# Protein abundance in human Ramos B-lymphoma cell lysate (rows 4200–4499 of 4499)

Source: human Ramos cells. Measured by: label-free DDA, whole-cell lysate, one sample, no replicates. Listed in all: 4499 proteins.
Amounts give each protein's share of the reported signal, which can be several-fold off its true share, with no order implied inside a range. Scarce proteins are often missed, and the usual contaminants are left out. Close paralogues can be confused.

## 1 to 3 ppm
gene	name
AGPAT5	1-acyl-sn-glycerol-3-phosphate acyltransferase epsilon
AGTPBP1	Cytosolic carboxypeptidase 1
ALG2	Alpha-1,3/1,6-mannosyltransferase ALG2
ANKRD52	Serine/threonine-protein phosphatase 6 regulatory ankyrin repeat subunit C
ARHGAP19	Rho GTPase-activating protein 19
ASPM	Abnormal spindle-like microcephaly-associated protein
ATG2B	Autophagy-related protein 2 homolog B
BECN1	Beclin-1
BEND3	BEN domain-containing protein 3
BORCS5	BLOC-1-related complex subunit 5
CASP6	Caspase-6
CCDC51	Mitochondrial potassium channel
CDK5RAP2	CDK5 regulatory subunit-associated protein 2
CDKN3	Cyclin-dependent kinase inhibitor 3
CHD1L	Chromodomain-helicase-DNA-binding protein 1-like
CHD7	Chromodomain-helicase-DNA-binding protein 7
CHTF18	Chromosome transmission fidelity protein 18 homolog
CIZ1	Cip1-interacting zinc finger protein
CLEC16A	Protein CLEC16A
CNNM3	Metal transporter CNNM3
COL9A2	Collagen alpha-2(IX) chain
CRTC2	CREB-regulated transcription coactivator 2
CYB5R1	NADH-cytochrome b5 reductase 1
DGUOK	Deoxyguanosine kinase, mitochondrial
DHODH	Dihydroorotate dehydrogenase (quinone), mitochondrial
DHRS1	Dehydrogenase/reductase SDR family member 1
DNAJC19	Mitochondrial import inner membrane translocase subunit TIM14
DTX3L	E3 ubiquitin-protein ligase DTX3L
EIF5A2	Eukaryotic translation initiation factor 5A-2
ELAC1	Zinc phosphodiesterase ELAC protein 1
ELMO2	Engulfment and cell motility protein 2
ELP6	Elongator complex protein 6
EMC10	ER membrane protein complex subunit 10
ERGIC3	Endoplasmic reticulum-Golgi intermediate compartment protein 3
EXOC6	Exocyst complex component 6
FKBP7	Peptidyl-prolyl cis-trans isomerase FKBP7
GET4	Golgi to ER traffic protein 4 homolog
GFOD1	Glucose-fructose oxidoreductase domain-containing protein 1
GOLGA7	Golgin subfamily A member 7
GSKIP	GSK3B-interacting protein
HJURP	Holliday junction recognition protein
IFIT5	Interferon-induced protein with tetratricopeptide repeats 5
ISG20L2	Interferon-stimulated 20 kDa exonuclease-like 2
ITGB7	Integrin beta-7
KDM2A	Lysine-specific demethylase 2A
LIG4	DNA ligase 4
LIN54	Protein lin-54 homolog
LONP2	Lon protease homolog 2, peroxisomal
LRRC20	Leucine-rich repeat-containing protein 20
MAEA	E3 ubiquitin-protein transferase MAEA
MAPKAPK3	MAP kinase-activated protein kinase 3
MBNL2	Muscleblind-like protein 2
MBOAT7	Membrane-bound acylglycerophosphatidylinositol O-acyltransferase MBOAT7
MICALL1	MICAL-like protein 1
MRNIP	MRN complex-interacting protein
MTMR2	Phosphatidylinositol-3,5-bisphosphate 3-phosphatase MTMR2
MVP	Major vault protein
NARF	Nuclear prelamin A recognition factor
NDUFAF1	Complex I intermediate-associated protein 30, mitochondrial
NDUFAF5	Arginine-hydroxylase NDUFAF5, mitochondrial
NFXL1	NF-X1-type zinc finger protein NFXL1
PANK2	Pantothenate kinase 2, mitochondrial
PAXIP1	PAX-interacting protein 1
PHF21A	PHD finger protein 21A
PIAS2	E3 SUMO-protein ligase PIAS2
PISD	Phosphatidylserine decarboxylase proenzyme, mitochondrial
PMS1	PMS1 protein homolog 1
POLR3C	DNA-directed RNA polymerase III subunit RPC3
PRKRIP1	PRKR-interacting protein 1
RAB22A	Ras-related protein Rab-22A
RAB2B	Ras-related protein Rab-2B
RADX	RPA-related protein RADX
RALBP1	RalA-binding protein 1
RIPK1	Receptor-interacting serine/threonine-protein kinase 1
RNF168	E3 ubiquitin-protein ligase RNF168
RPP38	Ribonuclease P protein subunit p38
RSAD1	Radical S-adenosyl methionine domain-containing protein 1, mitochondrial
RUBCNL	Protein associated with UVRAG as autophagy enhancer
SCARB1	Scavenger receptor class B member 1
SCRN3	Secernin-3
SELENOH	Selenoprotein H
SLC7A6	Y+L amino acid transporter 2
SNTB2	Beta-2-syntrophin
SOS1	Son of sevenless homolog 1
SSBP2	Single-stranded DNA-binding protein 2
SYNJ2BP	Synaptojanin-2-binding protein
TAF3	Transcription initiation factor TFIID subunit 3
TBC1D10A	TBC1 domain family member 10A
TGFBRAP1	Transforming growth factor-beta receptor-associated protein 1
TGS1	Trimethylguanosine synthase
THADA	tRNA (32-2'-O)-methyltransferase regulator THADA
TRAF7	E3 ubiquitin-protein ligase TRAF7
TRAPPC10	Trafficking protein particle complex subunit 10
TSPYL1	Testis-specific Y-encoded-like protein 1
TTL	Tubulin--tyrosine ligase
UBE2F	NEDD8-conjugating enzyme UBE2F
UBE2Q1	Ubiquitin-conjugating enzyme E2 Q1
USP32	Ubiquitin carboxyl-terminal hydrolase 32
VPS51	Vacuolar protein sorting-associated protein 51 homolog
WDR73	Integrator complex assembly factor WDR73
WNK2	Serine/threonine-protein kinase WNK2
YIPF4	Protein YIPF4
ZNF277	Zinc finger protein 277
ZNF579	Zinc finger protein 579
ZNF768	Zinc finger protein 768

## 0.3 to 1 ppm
gene	description
ACTMAP	Actin maturation protease
AFF4	AF4/FMR2 family member 4
AKNA	Microtubule organization protein AKNA
ANKRD36	Ankyrin repeat domain-containing protein 36A
ARL15	ADP-ribosylation factor-like protein 15
ARL8A	ADP-ribosylation factor-like protein 8A
ARMC8	Armadillo repeat-containing protein 8
ATP13A3	Polyamine-transporting ATPase 13A3
ATP2C1	Calcium-transporting ATPase type 2C member 1
ATP9B	Probable phospholipid-transporting ATPase IIB
BCS1L	Mitochondrial chaperone BCS1
BORCS6	BLOC-1-related complex subunit 6
BRD7	Bromodomain-containing protein 7
BSPRY	B box and SPRY domain-containing protein
CAMLG	Guided entry of tail-anchored proteins factor CAMLG
CC2D1B	Coiled-coil and C2 domain-containing protein 1B
CCDC88B	Coiled-coil domain-containing protein 88B
CD320	CD320 antigen
CDKAL1	Threonylcarbamoyladenosine tRNA methylthiotransferase
CENPC	Centromere protein C
CEP131	Centrosomal protein of 131 kDa
CEP55	Centrosomal protein of 55 kDa
CEP76	Centrosomal protein of 76 kDa
CEP78	Centrosomal protein of 78 kDa
CHCHD10	Coiled-coil-helix-coiled-coil-helix domain-containing protein 10, mitochondrial
CLN3	Battenin
COQ8B	Atypical kinase COQ8B, mitochondrial
COX11	Cytochrome c oxidase assembly protein COX11, mitochondrial
CROCC	Rootletin
CWC25	Pre-mRNA-splicing factor CWC25 homolog
CXXC1	CXXC-type zinc finger protein 1
DAG1	Dystroglycan 1
DCAF5	DDB1- and CUL4-associated factor 5
DCAF6	DDB1- and CUL4-associated factor 6
DGKH	Diacylglycerol kinase eta
DIPK2A	Divergent protein kinase domain 2A
DIS3L	DIS3-like exonuclease 1
DLG3	Disks large homolog 3
DMAC2	Distal membrane-arm assembly complex protein 2
DNAAF2	Protein kintoun
DNAJB14	DnaJ homolog subfamily B member 14
DNMT3A	DNA (cytosine-5)-methyltransferase 3A
DPP8	Dipeptidyl peptidase 8
DSN1	Kinetochore-associated protein DSN1 homolog
DST	Dystonin
EPM2AIP1	EPM2A-interacting protein 1
FBXO38	F-box only protein 38
FBXO46	F-box only protein 46
FBXO9	F-box only protein 9
FCSK	L-fucose kinase
FLVCR1	Choline/ethanolamine transporter FLVCR1
GNB4	Guanine nucleotide-binding protein subunit beta-4
GNB5	Guanine nucleotide-binding protein subunit beta-5
GPBP1L1	Vasculin-like protein 1
GRK3	G protein-coupled receptor kinase 3
GSTCD	Glutathione S-transferase C-terminal domain-containing protein
GTF2H4	General transcription factor IIH subunit 4
GTF3A	Transcription factor IIIA
IFT74	Intraflagellar transport protein 74 homolog
INO80	Chromatin-remodeling ATPase INO80
INPP5K	Inositol polyphosphate 5-phosphatase K
INTS10	Integrator complex subunit 10
INTS6	Integrator complex subunit 6
IRF2BP2	Interferon regulatory factor 2-binding protein 2
KAT6B	Histone acetyltransferase KAT6B
KCTD10	BTB/POZ domain-containing adapter for CUL3-mediated RhoA degradation protein 3
KDM4C	Lysine-specific demethylase 4C
KMT2B	Histone-lysine N-methyltransferase 2B
KMT2C	Histone-lysine N-methyltransferase 2C
LMO7	LIM domain only protein 7
LRIG1	Leucine-rich repeats and immunoglobulin-like domains protein 1
LRRC1	Leucine-rich repeat-containing protein 1
MADD	MAP kinase-activating death domain protein
MCM10	Protein MCM10 homolog
MED12	Mediator of RNA polymerase II transcription subunit 12
MED13	Mediator of RNA polymerase II transcription subunit 13
MIDEAS	Mitotic deacetylase-associated SANT domain protein
MIOS	GATOR2 complex protein MIOS
MPP7	MAGUK p55 subfamily member 7
MTCH1	Mitochondrial carrier homolog 1
MTF2	Metal-response element-binding transcription factor 2
N4BP3	NEDD4-binding protein 3
NEDD4L	E3 ubiquitin-protein ligase NEDD4-like
NFX1	Transcriptional repressor NF-X1
NSD1	Histone-lysine N-methyltransferase, H3 lysine-36 specific
NUDT16	U8 snoRNA-decapping enzyme
ODR4	Protein odr-4 homolog
OSBPL2	Oxysterol-binding protein-related protein 2
PAAT	ATPase PAAT
PAPOLG	Poly(A) polymerase gamma
PASK	PAS domain-containing serine/threonine-protein kinase
PDP2	[Pyruvate dehydrogenase [acetyl-transferring]]-phosphatase 2, mitochondrial
PECAM1	Platelet endothelial cell adhesion molecule
PI4KB	Phosphatidylinositol 4-kinase beta
PIBF1	Progesterone-induced-blocking factor 1
PIKFYVE	1-phosphatidylinositol 3-phosphate 5-kinase
PLXNA1	Plexin-A1
PMS2P11	Putative postmeiotic segregation increased 2-like protein 11
PNKD	Probable thioesterase PNKD
PNPLA6	Patatin-like phospholipase domain-containing protein 6
PRAG1	Inactive tyrosine-protein kinase PRAG1
PRXL2A	Peroxiredoxin-like 2A
PTGR3	Prostaglandin reductase 3
PUS7L	Pseudouridylate synthase PUS7L
RBBP8	DNA endonuclease RBBP8
RCAN3	Calcipressin-3
RHOT1	Mitochondrial Rho GTPase 1
RIC1	Guanine nucleotide exchange factor subunit RIC1
RIPK2	Receptor-interacting serine/threonine-protein kinase 2
RLF	Zinc finger protein Rlf
RNF25	E3 ubiquitin-protein ligase RNF25
RNF34	E3 ubiquitin-protein ligase RNF34
SASS6	Spindle assembly abnormal protein 6 homolog
SFXN4	Sideroflexin-4
SLC38A10	Solute carrier family 38 member 10
SLC44A2	Choline transporter-like protein 2
SNX17	Sorting nexin-17
SP110	Sp110 nuclear body protein
SP140L	Nuclear body protein SP140-like protein
SP2	Transcription factor Sp2
SPINDOC	Spindlin interactor and repressor of chromatin-binding protein
SPINT2	Kunitz-type protease inhibitor 2
SRGAP1	SLIT-ROBO Rho GTPase-activating protein 1
SSH2	Protein phosphatase Slingshot homolog 2
STRIP1	Striatin-interacting protein 1
STXBP4	Syntaxin-binding protein 4
TAB2	TGF-beta-activated kinase 1 and MAP3K7-binding protein 2
TAF2	Transcription initiation factor TFIID subunit 2
TANGO6	Transport and Golgi organization protein 6 homolog
TCF4	Transcription factor 4
TDRD3	Tudor domain-containing protein 3
TECPR1	Tectonin beta-propeller repeat-containing protein 1
TEPSIN	AP-4 complex accessory subunit Tepsin
THEM4	Acyl-coenzyme A thioesterase THEM4
TIMMDC1	Complex I assembly factor TIMMDC1, mitochondrial
TJP2	Tight junction protein 2
TNRC6A	Trinucleotide repeat-containing gene 6A protein
TONSL	Tonsoku-like protein
TOPBP1	DNA topoisomerase 2-binding protein 1
TOR1AIP2	Torsin-1A-interacting protein 2
TRAF6	TNF receptor-associated factor 6
TRMT10A	tRNA methyltransferase 10 homolog A
UBL7	Ubiquitin-like protein 7
UMAD1	UBAP1-MVB12-associated (UMA)-domain containing protein 1
UQCC1	Ubiquinol-cytochrome c reductase complex assembly factor 1
VPS13A	Intermembrane lipid transfer protein VPS13A
VPS39	Vam6/Vps39-like protein
VTI1A	Vesicle transport through interaction with t-SNAREs homolog 1A
WDR45	WD repeat domain phosphoinositide-interacting protein 4
WDR83	WD repeat domain-containing protein 83
XPC	DNA repair protein complementing XP-C cells
XXYLT1	Xyloside xylosyltransferase 1
YEATS2	YEATS domain-containing protein 2
ZBTB33	Transcriptional regulator Kaiso
ZNF106	Zinc finger protein 106
ZNF280C	Zinc finger protein 280C
ZNF451	E3 SUMO-protein ligase ZNF451
ZNF48	Zinc finger protein 48
ZNF770	Zinc finger protein 770
ZNHIT2	Zinc finger HIT domain-containing protein 2

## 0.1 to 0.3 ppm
gene_name	name
AKAP11	A-kinase anchor protein 11
ANKS1A	Ankyrin repeat and SAM domain-containing protein 1A
APPL1	DCC-interacting protein 13-alpha
BMP2K	BMP-2-inducible protein kinase
BORCS8	BLOC-1-related complex subunit 8
BRD9	Bromodomain-containing protein 9
CDC6	Cell division control protein 6 homolog
CIC	Protein capicua homolog
CIP2A	Protein CIP2A
COX20	Cytochrome c oxidase assembly protein COX20, mitochondrial
CTTNBP2NL	CTTNBP2 N-terminal-like protein
DOCK9	Dedicator of cytokinesis protein 9
EHBP1	EH domain-binding protein 1
FAM241A	Uncharacterized protein FAM241A
L3MBTL3	Lethal(3)malignant brain tumor-like protein 3
LCOR	Ligand-dependent corepressor
MOB3A	MOB kinase activator 3A
PARP12	Protein mono-ADP-ribosyltransferase PARP12
PLCL2	Inactive phospholipase C-like protein 2
PROCR	Endothelial protein C receptor
SIPA1L1	Signal-induced proliferation-associated 1-like protein 1
SMG6	Telomerase-binding protein EST1A
SRR	Serine racemase
SUFU	Suppressor of fused homolog
TRMT61B	tRNA (adenine(58)-N(1))-methyltransferase, mitochondrial
TWNK	Twinkle mtDNA helicase
VGLL4	Transcription cofactor vestigial-like protein 4
ZBTB40	Zinc finger and BTB domain-containing protein 40
ZCCHC7	Zinc finger CCHC domain-containing protein 7

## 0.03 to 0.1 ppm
gene	name
APBB2	Amyloid beta precursor protein binding family B member 2
BACH2	Transcription regulator protein BACH2
CARD6	Caspase recruitment domain-containing protein 6
DOCK11	Dedicator of cytokinesis protein 11
JADE2	E3 ubiquitin-protein ligase Jade-2
TANC1	Protein TANC1